== Large ribosomal subunit protein uL15/eL18 domain-containing protein (VIT_00s0225g00020), Vitis vinifera ==

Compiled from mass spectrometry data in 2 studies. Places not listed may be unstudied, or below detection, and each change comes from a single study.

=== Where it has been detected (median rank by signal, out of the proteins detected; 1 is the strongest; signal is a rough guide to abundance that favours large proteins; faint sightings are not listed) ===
leaf petiole (Vitis vinifera with Grapevine red blotch virus) | no. 260 of 4000 (1 study)
leaf petiole | no. 340 of 3900 (1 study)
young leaf (Vitis vinifera with Grapevine red blotch virus) | no. 570 of 2400 (1 study)
berry skin | no. 430 of 1000 (1 study)
young leaf | no. 740 of 2400 (1 study)
berry skin (Vitis vinifera with Vitis berlandieri with Vitis riparia) | no. 500 of 1000 (1 study)
leaf (Vitis vinifera with Grapevine red blotch virus) | no. 1100 of 3000 (1 study)
leaf | no. 1200 of 2900 (1 study)